## 40S ribosomal protein S13 (40sRpS13) in Aedes aegypti

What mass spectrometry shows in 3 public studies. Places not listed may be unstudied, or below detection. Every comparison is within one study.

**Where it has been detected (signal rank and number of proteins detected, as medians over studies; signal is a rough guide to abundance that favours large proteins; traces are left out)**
midgut: no. 150 of 2900 (1 study)
Aag-2 cells: no. 210 of 1400 (1 study)
Aag-2 cells (Aedes aegypti with Chikungunya virus): no. 200 of 1300 (1 study)
embryo (Aedes aegypti with Wolbachia pipientis): no. 320 of 1000 (1 study)
testis (Aedes aegypti with Wolbachia pipientis): no. 480 of 2400 (1 study)